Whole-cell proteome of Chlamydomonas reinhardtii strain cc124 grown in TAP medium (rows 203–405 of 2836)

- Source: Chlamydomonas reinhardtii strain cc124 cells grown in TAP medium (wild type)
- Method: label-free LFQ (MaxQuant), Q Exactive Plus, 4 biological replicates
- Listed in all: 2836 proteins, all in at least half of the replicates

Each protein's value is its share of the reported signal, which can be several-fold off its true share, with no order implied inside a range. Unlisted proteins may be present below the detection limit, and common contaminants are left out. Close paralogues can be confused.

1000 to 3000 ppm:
Gene name	Protein id	Description
CHLREDRAFT_126059	A8IB25	Small ribosomal subunit protein uS2
CHLRE_03g158900v5	CHLRE_03g158900v5	Dihydrolipoamide acetyltransferase component of pyruvate dehydrogenase complex
CHLRE_13g581650v5	CHLRE_13g581650v5	Uncharacterized protein
RPL17	CHLRE_13g568900v5	Cytosolic 80S ribosomal protein L17___(1 of 1) K02880 - large subunit ribosomal protein L17e (RP-L17e, RPL17)
RPS11	CHLRE_12g514500v5	Cytosolic 80S ribosomal protein S11___(1 of 1) K02949 - small subunit ribosomal protein S11e (RP-S11e, RPS11)
rps2-1	O47027	Small ribosomal subunit protein uS2c
RPS25	CHLRE_08g382500v5	Cytosolic 80S ribosomal protein S25___(1 of 1) K02975 - small subunit ribosomal protein S25e (RP-S25e, RPS25)

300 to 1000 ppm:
Gene	Protein id	Protein
AAA1	CHLRE_08g358526v5	Plastidic ADP/ATP translocase___(1 of 3) K03301 - ATP:ADP antiporter, AAA family (TC.AAA)
AAD1	CHLRE_03g206600v5	Acetohydroxyacid dehydratase___(1 of 1) 4.2.1.9 - Dihydroxy-acid dehydratase
AAT1	CHLRE_10g451950v5	//unknown protein//
ACC1	CHLRE_12g519100v5	Acetyl-CoA carboxylase___(1 of 1) K01962 - acetyl-CoA carboxylase carboxyl transferase subunit alpha (accA)
AGT1	CHLRE_06g294650v5	Alanine-glyoxylate transaminase___(1 of 2) K00830 - alanine-glyoxylate transaminase / serine-glyoxylate transaminase / serine-pyruvate transaminase (AGXT)
AHD1	CHLRE_18g749447v5	Bifunctional aspartate kinase/homoserine dehydrogenase___(1 of 2) K12524 - bifunctional aspartokinase / homoserine dehydrogenase 1 (thrA)
ALAD	CHLRE_02g091050v5	Delta-aminolevulinic acid dehydratase___(1 of 1) 4.2.1.24 - Porphobilinogen synthase / Delta-aminolevulinic acid dehydratase
ALD8	CHLRE_16g675650v5	Aldehyde dehydrogenase___(1 of 1) 1.2.1.27 - Methylmalonate-semialdehyde dehydrogenase (CoA acylating) / MSDH
ALS1	CHLRE_09g386758v5	Acetolactate synthase, large subunit___(1 of 1) K01652 - acetolactate synthase I/II/III large subunit (E2.2.1.6L, ilvB, ilvG, ilvI)
AMYA2	CHLRE_08g362450v5	Alpha-amylase___(1 of 1) PTHR10357//PTHR10357:SF118 - ALPHA-AMYLASE // ALPHA-AMYLASE 2-RELATED
AOF3	Cre06.g272900.t1.2	Flavin-containing amine oxidase___(1 of 2) 5.4.99.9 - UDP-galactopyranose mutase
APX1	Cre02.g087700.t1.2	ascorbate peroxidase___(1 of 1) PTHR31356//PTHR31356:SF1 - FAMILY NOT NAMED // L-ASCORBATE PEROXIDASE S, CHLOROPLASTIC/MITOCHONDRIAL-RELATED
ASA3	CHLRE_07g338050v5	Mitochondrial F1F0 ATP synthase associated protein 3
ASA4	CHLRE_13g581600v5	Mitochondrial F1F0 ATP synthase associated protein 4
ASA7	CHLRE_09g416150v5	Mitochondrial F1F0 ATP synthase associated protein 7
ASD1	CHLRE_09g389689v5	Aspartate semialdehyde dehydrogenase___(1 of 1) 1.2.1.11 - Aspartate-semialdehyde dehydrogenase / L-aspartate-beta-semialdehyde dehydrogenase
AST3	CHLRE_02g097900v5	Aspartate aminotransferase___(1 of 1) K00811 - aspartate aminotransferase, chloroplastic (ASP5)
ATO1	CHLRE_17g723650v5	Acetyl-CoA acyltransferase___(1 of 1) 2.3.1.16 - Acetyl-CoA C-acyltransferase / Beta-ketothiolase
ATP3	CHLRE_15g635850v5	Mitochondrial F1F0 ATP synthase, gamma subunit___(1 of 1) K02136 - F-type H+-transporting ATPase subunit gamma (ATPeF1G, ATP5C1, ATP3)
atpE	P07891	ATP synthase epsilon chain, chloroplastic
ATPVB	CHLRE_02g076350v5	Vacuolar ATP synthase subunit B___(1 of 1) K02147 - V-type H+-transporting ATPase subunit B (ATPeV1B, ATP6B)
ATPVE	CHLRE_17g734500v5	Vacuolar ATP synthase subunit E___(1 of 1) K02150 - V-type H+-transporting ATPase subunit E (ATPeV1E, ATP6E)
ATS1	CHLRE_03g203850v5	ATP-sulfurylase___(1 of 2) 2.7.7.4 - Sulfate adenylyltransferase / Sulfurylase
CAM1	P04352	Calmodulin
CAT1	CHLRE_09g417150v5	Mono-functional catalase___(1 of 1) 1.11.1.6 - Catalase
CEP1	CHLRE_09g407700v5	Cysteine endopeptidase___(1 of 1) K16292 - KDEL-tailed cysteine endopeptidase
CGE1	Cre07.g341600.t2.1	GrpE nucleotide release factor___(1 of 1) KOG3003 - Molecular chaperone of the GrpE family
CGL93	CHLRE_01g061077v5	Uncharacterized protein
CGS1	CHLRE_03g144627v5	Cystathionine gamma-synthase___(1 of 1) 2.5.1.48 - Cystathionine gamma-synthase / O-succinylhomoserine synthetase
ch3-II	Q6LCW8	Histone H3 type 2
CHC1	CHLRE_02g101400v5	Clathrin Heavy Chain___(1 of 1) K04646 - clathrin heavy chain (CLTC)
CHLH1	CHLRE_07g325500v5	Magnesium chelatase subunit H___(1 of 1) PTHR23304//PTHR23304:SF115 - SPOT2-RELATED // MAGNESIUM-CHELATASE SUBUNIT CHLH, CHLOROPLASTIC
CHLRE_01g001100v5	CHLRE_01g001100v5	//unknown protein//
CHLRE_01g055408v5	CHLRE_01g055408v5	(1 of 3) K01895 - acetyl-CoA synthetase (ACSS, acs)
CHLRE_02g081250v5	CHLRE_02g081250v5	//unknown protein//
CHLRE_03g143887v5	CHLRE_03g143887v5	Arginyl-tRNA Synthetase___(1 of 1) 6.1.1.19 - Arginine--tRNA ligase / Arginyl-tRNA synthetase
CHLRE_03g146187v5	CHLRE_03g146187v5	(1 of 1) 1.2.1.38 - N-acetyl-gamma-glutamyl-phosphate reductase / NAGSA dehydrogenase
CHLRE_03g199535v5	CHLRE_03g199535v5	low molecular mass early light-induced protein___(1 of 5) PTHR14154//PTHR14154:SF14 - UPF0041 BRAIN PROTEIN 44-RELATED // SUBFAMILY NOT NAMED
CHLRE_03g213537v5	CHLRE_03g213537v5	(1 of 1) K01527 - nascent polypeptide-associated complex subunit beta (EGD1, BTF3)
CHLRE_04g215850v5	CHLRE_04g215850v5	Importin subunit alpha
CHLRE_06g255100v5	CHLRE_06g255100v5	//unknown protein//
CHLRE_06g275100v5	CHLRE_06g275100v5	Nucleolin___(1 of 1) K11294 - nucleolin (NCL, NSR1)
CHLRE_06g285250v5	CHLRE_06g285250v5	Chlorophyll a-b binding protein, chloroplastic
CHLRE_07g325736v5	CHLRE_07g325736v5	(1 of 16) PF04755 - PAP_fibrillin (PAP_fibrillin)
CHLRE_07g343700v5	CHLRE_07g343700v5	dihydrolipoyllysine-residue succinyltransferase
CHLRE_09g388467v5	CHLRE_09g388467v5	Similar to GDP dissociation inhibitor GDI1___(1 of 1) K17255 - Rab GDP dissociation inhibitor (GDI1_2)
CHLRE_09g393358v5	CHLRE_09g393358v5	(1 of 1) K13199 - plasminogen activator inhibitor 1 RNA-binding protein (SERBP1)
CHLRE_09g401886v5	CHLRE_09g401886v5	(1 of 1) 1.11.1.5 - Cytochrome-c peroxidase
CHLRE_09g416350v5	CHLRE_09g416350v5	Nucleosome assembly protein___(1 of 2) K11279 - nucleosome assembly protein 1-like 1 (NAP1L1, NRP)
CHLRE_10g430501v5	CHLRE_10g430501v5	(1 of 1) PTHR22904//PTHR22904:SF331 - TPR REPEAT CONTAINING PROTEIN // CARBOXYLATE CLAMP-TETRATRICOPEPTIDE REPEAT PROTEIN
CHLRE_10g433600v5	CHLRE_10g433600v5	methylenetetrahydrofolate reductase (NADH)
CHLRE_11g467578v5	CHLRE_11g467578v5	(1 of 1) K02903 - large subunit ribosomal protein L28e (RP-L28e, RPL28)
CHLRE_11g478800v5	CHLRE_11g478800v5	//unknown protein//
CHLRE_12g546050v5	CHLRE_12g546050v5	1-deoxy-D-xylulose-5-phosphate reductoisomerase
CHLRE_12g556250v5	CHLRE_12g556250v5	Septin-like protein___(1 of 1) K16944 - septin 7 (SEPT7, CDC3)
CHLRE_13g566000v5	CHLRE_13g566000v5	Putative monofunctional formate-tetrahydrofolate ligase___(1 of 1) 6.3.4.3 - Formate--tetrahydrofolate ligase / Tetrahydrofolic formylase
CHLRE_13g566650v5	CHLRE_13g566650v5	(1 of 1) PTHR24096:SF134 - LONG CHAIN ACYL-COA SYNTHETASE 2
CHLRE_14g614300v5	CHLRE_14g614300v5	(1 of 1) 1.1.1.205 - IMP dehydrogenase / Inosinic acid dehydrogenase
CHLRE_14g619133v5	CHLRE_14g619133v5	(1 of 1) K00234 - succinate dehydrogenase (ubiquinone) flavoprotein subunit (SDHA, SDH1)
CHLRE_16g690431v5	CHLRE_16g690431v5	(1 of 1) 1.3.99.34 - Transferred entry: 1.3.7.11
CHLRE_17g705000v5	CHLRE_17g705000v5	Uncharacterized protein
CHLRE_43g760497v5	CHLRE_43g760497v5	(1 of 1) PTHR11638//PTHR11638:SF96 - ATP-DEPENDENT CLP PROTEASE // SUBFAMILY NOT NAMED
CHLRE_48g761197v5	CHLRE_48g761197v5	(1 of 2) K02906 - large subunit ribosomal protein L3 (RP-L3, MRPL3, rplC)
CLPB3	CHLRE_02g090850v5	ClpB chaperone, Hsp100 family___(1 of 1) PTHR11638//PTHR11638:SF121 - ATP-DEPENDENT CLP PROTEASE // CHAPERONE PROTEIN CLPB3, CHLOROPLASTIC
CMP2	CHLRE_06g308500v5	Carbamoyl phosphate synthase, small subunit___(1 of 1) K01956 - carbamoyl-phosphate synthase small subunit (carA, CPA1)
COPA1	CHLRE_13g565850v5	Alpha subunit of COP-I complex___(1 of 1) K05236 - coatomer protein complex, subunit alpha (xenin) (COPA)
COX90	Cre16.g691850.t1.2	Mitochondrial cytochrome c oxidase subunit
CPK3	CHLRE_03g204601v5	Carbohydrate/purine kinase and Flagellar Associated Protein___(1 of 1) K00856 - adenosine kinase (E2.7.1.20, ADK)
CPN60C	Cre06.g309100.t1.2	Chaperonin 60C___(1 of 1) PTHR11353//PTHR11353:SF80 - CHAPERONIN // SUBFAMILY NOT NAMED
CPX1	Cre02.g085450.t1.2	Coproporphyrinogen III oxidase___(1 of 1) PTHR10755:SF0 - OXYGEN-DEPENDENT COPROPORPHYRINOGEN-III OXIDASE, MITOCHONDRIAL
Cre02.g073550.t1.2	Cre02.g073550.t1.2	Nucleosome assembly protein___(1 of 1) PTHR11875//PTHR11875:SF7 - TESTIS-SPECIFIC Y-ENCODED PROTEIN // AT14585P-RELATED
CSP41A	CHLRE_10g440050v5	
CSP41B	Cre10.g435800.t1.2	
CYN19-2	CHLRE_01g002300v5	Cyclophilin___(1 of 4) K01802 - peptidylprolyl isomerase (E5.2.1.8)
DLD1	CHLRE_18g749847v5	Dihydrolipoyl dehydrogenase___(1 of 1) PTHR22912:SF151 - DIHYDROLIPOYL DEHYDROGENASE, MITOCHONDRIAL
DLD2	CHLRE_01g016514v5	(1 of 1) PTHR22912//PTHR22912:SF142 - DISULFIDE OXIDOREDUCTASE // SUBFAMILY NOT NAMED
DPA1	CHLRE_17g734200v5	LL-diaminopimelate aminotransferase, putative___(1 of 1) K10206 - LL-diaminopimelate aminotransferase (E2.6.1.83)
DXS1	Cre07.g356350.t1.1	1-deoxy-D-xylulose 5-phosphate synthase, chloroplast precursor___(1 of 1) 2.2.1.7 - 1-deoxy-D-xylulose-5-phosphate synthase / DXP-synthase
EIF3A	CHLRE_13g564250v5	Eukaryotic translation initiation factor 3, subunit A___(1 of 1) K03254 - translation initiation factor 3 subunit A (EIF3A)
EIF3C	CHLRE_04g217550v5	Eukaryotic translation initiation factor 3, subunit C___(1 of 1) K03252 - translation initiation factor 3 subunit C (EIF3C)
EIF5A	CHLRE_02g097400v5	Eukaryotic initiation factor, eIF-5A___(1 of 1) K03263 - translation initiation factor 5A (EIF5A)
ENR1	CHLRE_06g294950v5	Enoyl-[acyl-carrier-protein] reductase___(1 of 1) 1.3.1.9 - Enoyl-[acyl-carrier-protein] reductase (NADH) / NADH-specific enoyl-ACP reductase
FAP	A8JHB7	Fatty acid photodecarboxylase, chloroplastic
FAP124	CHLRE_09g386400v5	Flagellar Associated Protein 124___(1 of 1) K03178 - ubiquitin-activating enzyme E1 (UBE1, UBA1)
FAP162	CHLRE_05g233050v5	Flagellar Associated Protein 162
FAP204	CHLRE_02g104900v5	Flagellar Associated Protein 204___(1 of 1) PTHR23305//PTHR23305:SF11 - GTP-BINDING PROTEIN-RELATED // OBG-LIKE ATPASE 1
FAP211	CHLRE_02g077750v5	Flagellar Associated Protein 211
FAP333	CHLRE_02g142687v5	Flagellar Associated Protein 333___(1 of 2) PTHR11711:SF181 - ADP-RIBOSYLATION FACTOR A1F
FAP357	CHLRE_15g635600v5	Flagellar Asociated Protein 357___(1 of 1) K03626 - nascent polypeptide-associated complex subunit alpha (EGD2, NACA)
FBP1	CHLRE_07g338451v5	Fructose-1,6-bisphosphatase___(1 of 1) PTHR30447//PTHR30447:SF0 - FRUCTOSE-1,6-BISPHOSPHATASE CLASS 2 // FRUCTOSE-1,6-BISPHOSPHATASE 1 CLASS 2-RELATED
FER1	Cre09.g387800.t1.2	Pre-apoferritin___(1 of 2) K00522 - ferritin heavy chain (FTH1)
FOX1	Cre09.g393150.t1.2	Multicopper ferroxidase___(1 of 2) K14735 - hephaestin (HEPH)
FSD1	Cre10.g436050.t1.2	Fe superoxide dismutase___(1 of 1) PTHR11404//PTHR11404:SF8 - SUPEROXIDE DISMUTASE 2 // SUPEROXIDE DISMUTASE
GCST	CHLRE_03g193750v5	Glycine cleavage system, T protein___(1 of 1) K00605 - aminomethyltransferase (gcvT, AMT)
GND1	CHLRE_12g526800v5	6-phosphogluconate dehydrogenase, decarboxylating___(1 of 1) 1.1.1.44
GP1	Q9FPQ6	Vegetative cell wall protein gp1
GPM1	CHLRE_06g278210v5	Phosphoglucomutase___(1 of 1) PTHR22573//PTHR22573:SF2 - PHOSPHOHEXOMUTASE FAMILY MEMBER // PHOSPHOGLUCOMUTASE
GSA	Q39566	Glutamate-1-semialdehyde 2,1-aminomutase, chloroplastic
GUA1	CHLRE_02g092900v5	GMP synthetase___(1 of 1) 6.3.5.2 - GMP synthase (glutamine-hydrolyzing) / GMP synthetase (glutamine-hydrolyzing)
GYD1	CHLRE_06g288700v5	Glycolate dehydrogenase___(1 of 1) K18930 - D-lactate dehydrogenase (dld)
HAV2	CHLRE_13g567700v5	Histone H2A variant___(1 of 1) KOG1757 - Histone 2A
HCD1	CHLRE_16g695050v5	3-hydroxyacyl-CoA dehydrogenase___(1 of 1) 5.1.2.3 - 3-hydroxybutyryl-CoA epimerase
HCF136	CHLRE_06g273700v5	Photosystem II stability/assembly factor HCF136___(1 of 1) PTHR32010:SF6 - PHOTOSYSTEM II STABILITY/ASSEMBLY FACTOR HCF136, CHLOROPLASTIC
HEL47	CHLRE_10g427700v5	DEAD box ATP-dependent RNA helicase___(1 of 1) PTHR24031:SF235 - DEAD-BOX ATP-DEPENDENT RNA HELICASE 37-RELATED
HLA3	CHLRE_02g097800v5	Bicarbonate ABC transporter___(1 of 13) 3.6.3.44 - Xenobiotic-transporting ATPase / Steroid-transporting ATPase
HSP70C	CHLRE_09g393200v5	Heat shock protein 70C___(1 of 1) K04043 - molecular chaperone DnaK (dnaK)
HSP70E	CHLRE_16g677000v5	Heat shock protein 70E___(1 of 1) K09489 - heat shock 70kDa protein 4 (HSPA4)
HSP90B	Cre02.g080650.t1.2	Heat shock protein 90B___(1 of 1) PTHR11528:SF45 - ENDOPLASMIN HOMOLOG
HSP90C	Cre12.g514850.t1.2	Heat shock protein 90C___(1 of 1) PTHR11528//PTHR11528:SF54 - HEAT SHOCK PROTEIN 90 // ENDOPLASMIN-LIKE PROTEIN-RELATED
HTB27	CHLRE_17g708600v5	Histone H2B___(1 of 27) K11252 - histone H2B (H2B)
IDH2	CHLRE_02g143250v5	Isocitrate dehydrogenase, NAD-dependent___(1 of 2) 1.1.1.41
IDH3	CHLRE_04g214500v5	Isocitrate dehydrogenase, NADP-dependent___(1 of 1) 1.1.1.42
IDS1	CHLRE_08g372950v5	4-hydroxy-3-methylbut-2-enyl diphosphate reductase___(1 of 1) 1.17.1.2 - 4-hydroxy-3-methylbut-2-enyl diphosphate reductase / HMBPP reductase
KAR1	CHLRE_03g172000v5	3-oxoacy-[acyl-carrier-protein] reductase___(1 of 1) PTHR24322//PTHR24322:SF619 - FAMILY NOT NAMED // 3-OXOACYL-[ACYL-CARRIER-PROTEIN] REDUCTASE, CHLOROPLASTIC
KAS1	CHLRE_11g467723v5	
LCID	CHLRE_04g222800v5	Low-CO2 inducible protein D
LEU1	CHLRE_01g004500v5	Isopropylmalate dehydratase, large subunit___(1 of 1) K01703 - 3-isopropylmalate/(R)-2-methylmalate dehydratase large subunit (leuC)
LEU3	CHLRE_07g325400v5	Isopropylmalate dehydrogenase___(1 of 1) 1.1.1.85 - 3-isopropylmalate dehydrogenase / IMDH
MCT1	CHLRE_14g621650v5	Malonyl-CoA:acyl-carrier-protein transacylase___(1 of 2) K00645 - fabD
MDY3	CHLRE_02g145800v5	NAD-dependent malate dehydrogenase___(1 of 1) K00025 - malate dehydrogenase (MDH1)
MET16	CHLRE_12g517150v5	Adenylylphosphosulfate reductase___(1 of 1) 1.8.99.2 - Adenylyl-sulfate reductase
NOP1	CHLRE_02g077300v5	Nucleolar protein, Component of C/D snoRNPs___(1 of 1) K14563 - rRNA 2-O-methyltransferase fibrillarin (NOP1, FBL)
NOP56	CHLRE_12g525200v5	Nucleolar protein, Component of C/D snoRNPs___(1 of 1) K14564 - nucleolar protein 56 (NOP56)
NOP58	CHLRE_10g441400v5	Nucleolar protein, Component of C/D snoRNPs___(1 of 1) K14565 - nucleolar protein 58 (NOP58)
NUOS1	CHLRE_12g535950v5	NADH:ubiquinone oxidoreductase 76 kDa subunit___(1 of 1) K03934 - NADH dehydrogenase (ubiquinone) Fe-S protein 1 (NDUFS1)
OGD1	CHLRE_12g537200v5	2-oxoglutarate dehydrogenase, E1 subunit___(1 of 1) 1.2.4.2
PDC2	CHLRE_02g099850v5	Pyruvate dehydrogenase, E1 component, alpha subunit___(1 of 1) PTHR11516:SF25 - PYRUVATE DEHYDROGENASE E1 COMPONENT SUBUNIT ALPHA-3, CHLOROPLASTIC
PDI2	CHLRE_01g033550v5	Protein disulfide isomerase___(1 of 1) PTHR18929:SF87 - PROTEIN C03H12.1, ISOFORM A
PDX1	CHLRE_15g643550v5	Pyridoxin biosynthesis protein___(1 of 1) K06215 - pyridoxal 5-phosphate synthase pdxS subunit (pdxS, pdx1)
petB	Q00471	Cytochrome b6
PETO	Q9LLC6	Cytochrome b6-f complex subunit petO, chloroplastic
PGI1	CHLRE_03g175400v5	Phosphoglucose isomerase___(1 of 1) 5.3.1.9 - Glucose-6-phosphate isomerase / Phosphosaccharomutase
PGL1	CHLRE_01g034400v5	6-phosphogluconolactonase___(1 of 2) 3.1.1.31 - 6-phosphogluconolactonase
PGRL1	CHLRE_07g340200v5	Proton-gradient related-like___(1 of 1) PTHR31032//PTHR31032:SF1 - FAMILY NOT NAMED // PGR5-LIKE PROTEIN 1A, CHLOROPLASTIC-RELATED
PMA2	Cre10.g459200.t1.2	P-type ATPase/cation transporter, plasma membrane___(1 of 3) K01535 - H+-transporting ATPase (E3.6.3.6)
PORA	Q39617	Protochlorophyllide reductase, chloroplastic
ppa1	Q93Y52	Soluble inorganic pyrophosphatase 1, chloroplastic
PREP1	CHLRE_01g020918v5	Presequence protease___(1 of 1) PTHR11851:SF68 - PRESEQUENCE PROTEASE 1, CHLOROPLASTIC/MITOCHONDRIAL-RELATED
PRPL10	CHLRE_06g272850v5	Chloroplast ribosomal protein L1___(1 of 1) K02864 - large subunit ribosomal protein L10 (RP-L10, MRPL10, rplJ)
PRPL15	CHLRE_14g612450v5	Chloroplast ribosomal protein L15___(1 of 1) PTHR12934//PTHR12934:SF11 - 50S RIBOSOMAL PROTEIN L15 // 50S RIBOSOMAL PROTEIN L15, CHLOROPLASTIC
PRPL28	CHLRE_06g265800v5	Chloroplast ribosomal protein L28, imported to chloroplast___(1 of 1) PTHR13528//PTHR13528:SF5 - 39S RIBOSOMAL PROTEIN L28, MITOCHONDRIAL // SUBFAMILY NOT NAMED
PRPL6	CHLRE_09g415950v5	Chloroplast ribosomal protein L6___(1 of 1) K02933 - large subunit ribosomal protein L6 (RP-L6, MRPL6, rplF)
PRPL9	CHLRE_12g556050v5	Chloroplast ribosomal protein L9___(1 of 1) K02939 - large subunit ribosomal protein L9 (RP-L9, MRPL9, rplI)
PRPS1	Cre09.g394750.t1.2	Chloroplast Ribosomal Protein S1___(1 of 2) PTHR10724//PTHR10724:SF7 - S1 RNA-BINDING DOMAIN-CONTAINING PROTEIN 1 // RIBOSOMAL PROTEIN S1-RELATED
PRPS20	CHLRE_12g494750v5	Chloroplast ribosomal protein S2___(1 of 1) K02968 - small subunit ribosomal protein S20 (RP-S20, rpsT)
PSAK	P14225	Photosystem I reaction center subunit psaK, chloroplastic
PSAL	CHLRE_12g486300v5	Photosystem I reaction center subunit L___(1 of 1) K02699 - photosystem I subunit XI (psaL)
PSB27	CHLRE_05g243800v5	conserved expressed protein involved in PSII biogenesis___(1 of 1) K08902 - photosystem II Psb27 protein (psb27)
PSRP1	CHLRE_05g237450v5	Plastid-specific ribosomal protein 1___(1 of 1) PTHR33231//PTHR33231:SF1 - FAMILY NOT NAMED // 30S RIBOSOMAL PROTEIN-RELATED
PSRP3	CHLRE_02g083950v5	Plastid-specific ribosomal protein 3___(1 of 1) K19032 - 30S ribosomal protein 3 (PSRP3)
PURA	A8IW34	Adenylosuccinate synthetase, chloroplastic
PYC1	CHLRE_06g258700v5	Pyruvate carboxylase___(1 of 1) 6.4.1.1 - Pyruvate carboxylase / Pyruvic carboxylase
QCR1	CHLRE_12g523850v5	Mitochondrial processing peptidase beta subunit and Complex III Core I subunit___(1 of 1) K17732 - mitochondrial-processing peptidase subunit beta
RAN1	CHLRE_03g191050v5	Ran-like small GTPase___(1 of 1) K07936 - GTP-binding nuclear protein Ran (RAN)
RPE1	CHLRE_12g511900v5	
RPL11	CHLRE_01g027000v5	Cytosolic 80S ribosomal protein L11___(1 of 1) K02868 - large subunit ribosomal protein L11e (RP-L11e, RPL11)
RPL12	CHLRE_12g528750v5	Cytosolic 80S ribosomal protein L12___(1 of 1) K02870 - large subunit ribosomal protein L12e (RP-L12e, RPL12)
RPL15	CHLRE_02g091100v5	Cytosolic 80S ribosomal protein L15___(1 of 1) K02877 - large subunit ribosomal protein L15e (RP-L15e, RPL15)
RPL18	CHLRE_12g512600v5	Cytosolic 80S ribosomal protein L18___(1 of 1) K02883 - large subunit ribosomal protein L18e (RP-L18e, RPL18)
RPL21	CHLRE_06g278135v5	Cytosolic 80S ribosomal protein L21___(1 of 1) K02889 - large subunit ribosomal protein L21e (RP-L21e, RPL21)
RPL24	CHLRE_09g391097v5	Cytosolic 80S ribosomal protein L4___(1 of 1) PTHR10792:SF1 - 60S RIBOSOMAL PROTEIN L24
RPL26	CHLRE_01g040000v5	Cytosolic 80S ribosomal protein L26___(1 of 1) K02898 - large subunit ribosomal protein L26e (RP-L26e, RPL26)
RPL30	CHLRE_10g420750v5	Cytosolic 80S ribosomal protein L30___(1 of 1) K02908 - large subunit ribosomal protein L30e (RP-L30e, RPL30)
RPL32	CHLRE_06g289550v5	Cytosolic 80S ribosomal protein L32___(1 of 1) K02912 - large subunit ribosomal protein L32e (RP-L32e, RPL32)
RPL34	CHLRE_16g661050v5	Cytosolic 80S ribosomal protein L34___(1 of 1) K02915 - large subunit ribosomal protein L34e (RP-L34e, RPL34)
RPL35A	CHLRE_10g459250v5	Cytosolic 80S ribosomal protein L35a___(1 of 1) K02917 - large subunit ribosomal protein L35Ae (RP-L35Ae, RPL35A)
RPL36	CHLRE_12g484050v5	Cytosolic 80S ribosomal protein L36___(1 of 1) K02920 - large subunit ribosomal protein L36e (RP-L36e, RPL36)
rpoC2	Q7PCJ6	DNA-directed RNA polymerase subunit beta''
RPS10	CHLRE_09g411100v5	Cytosolic 80S ribosomal protein S10___(1 of 1) K02947 - small subunit ribosomal protein S10e (RP-S10e, RPS10)
RPS15	CHLRE_08g360900v5	Cytosolic 80S ribosomal protein S15___(1 of 1) K02958 - small subunit ribosomal protein S15e (RP-S15e, RPS15)
RPS19	CHLRE_02g106600v5	Cytosolic 80S ribosomal protein S19___(1 of 1) K02966 - small subunit ribosomal protein S19e (RP-S19e, RPS19)
RPS24	CHLRE_10g456200v5	Cytosolic 80S ribosomal protein S24___(1 of 1) K02974 - small subunit ribosomal protein S24e (RP-S24e, RPS24)
RPS26	CHLRE_16g682300v5	Cytosolic 80S ribosomal protein S26___(1 of 1) K02976 - small subunit ribosomal protein S26e (RP-S26e, RPS26)
RPS27A	CHLRE_06g273600v5	Cytosolic 80S ribosomal protein S27a___(1 of 1) PTHR10666//PTHR10666:SF137 - UBIQUITIN // UBIQUITIN-40S RIBOSOMAL PROTEIN S27A-3
SBE3	CHLRE_10g444700v5	Starch Branching Enzyme___(1 of 3) 2.4.1.18 - 1,4-alpha-glucan branching enzyme / Glycogen branching enzyme
SHKA1	CHLRE_17g726750v5	3-deoxy-D-arabino-heptulosonate 7-phosphate synthetase___(1 of 1) 2.5.1.54 - 3-deoxy-7-phosphoheptulonate synthase / Phospho-2-oxo-3-deoxyheptonate aldolase
SHMT3	CHLRE_09g411900v5	Serine hydroxymethyltransferase___(1 of 3) 2.1.2.1 - Glycine hydroxymethyltransferase / Threonine aldolase
SIR4	CHLRE_08g365692v5	Ferredoxin-sulfite reductase___(1 of 2) 1.8.7.1 - Assimilatory sulfite reductase (ferredoxin) / Sulfite reductase (ferredoxin)
SMT1	CHLRE_12g500500v5	Sterol-C24-methyltransferase___(1 of 1) 2.1.1.143 - 24-methylenesterol C-methyltransferase / SMT(2)
SODA	Q42684	Superoxide dismutase [Mn], mitochondrial
STA1	CHLRE_13g567950v5	
STA4	CHLRE_12g552200v5	Starch phosphorylase___(1 of 2) 2.4.1.1 - Glycogen phosphorylase / Polyphosphorylase
TAL2	CHLRE_14g630847v5	Putative transaldolase, plastid form___(1 of 1) PTHR10683//PTHR10683:SF10 - TRANSALDOLASE // TRANSALDOLASE-LIKE PROTEIN
TEF30	CHLRE_01g031100v5	conserved expressed protein, SHOOT1 homolog___(1 of 2) PTHR17130//PTHR17130:SF24 - MITOCHONDRIAL OUTER MEMBRANE PROTEIN 25 // GAN
TEF8	CHLRE_03g182150v5	TPM domain-containing protein
THS1	CHLRE_10g451900v5	Threonine synthase___(1 of 1) 4.2.3.1 - Threonine synthase
TIC110	CHLRE_10g452450v5	110 kDa translocon at the inner membrane of chloroplasts___(1 of 1) PF16940 - Chloroplast envelope transporter (Tic110)
TSA1	CHLRE_02g143200v5	Alanyl-tRNA-synthetase___(1 of 1) PTHR11777//PTHR11777:SF18 - ALANYL-TRNA SYNTHETASE // ALANINE--TRNA LIGASE, CYTOPLASMIC
TSG1	CHLRE_05g233800v5	Glycyl-tRNA synthetase___(1 of 1) K01880 - glycyl-tRNA synthetase (GARS, glyS1)
TSK1	CHLRE_03g160500v5	Lysyl-tRNA synthetase___(1 of 1) PTHR22594//PTHR22594:SF35 - ASPARTYL/LYSYL-TRNA SYNTHETASE // LYSINE--TRNA LIGASE
TSN1	CHLRE_03g193800v5	Aspartyl-tRNA synthetase___(1 of 1) 6.1.1.22 - Asparagine--tRNA ligase / Asparaginyl-tRNA synthetase
UAP56	CHLRE_17g719000v5	Exon junction complex component, UAP56 DEAD/DEAH box helicase homolog___(1 of 1) K12812 - ATP-dependent RNA helicase UAP56/SUB2 (UAP56, BAT1, SUB2)
UBQ2	CHLRE_09g396400v5	Bi-ubiquitin___(1 of 1) K12158 - ubiquitin-like protein Nedd8 (NEDD8)
VDAC1	CHLRE_01g013700v5	Voltage-dependent anion-selective channel protein___(1 of 2) K15040 - voltage-dependent anion channel protein 2 (VDAC2)
VIPP1	CHLRE_13g583550v5	Vesicle inducing protein in plastids 1___(1 of 2) K03969 - phage shock protein A (pspA)
ycf78	P36495	Uncharacterized membrane protein ycf78